Title: Mytilus galloprovincialis MGAL_10B047227 – Alpha-1,4 glucan phosphorylase [A0A8B6CW94]

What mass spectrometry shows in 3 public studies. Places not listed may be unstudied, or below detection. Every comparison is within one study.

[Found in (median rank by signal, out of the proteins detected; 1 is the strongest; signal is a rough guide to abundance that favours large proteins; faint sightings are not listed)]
- gill  rank 48 of 3600 (1 study)
- hemocytes  rank 44 of 1100 (1 study)
- oocytes  rank 710 of 2700 (1 study)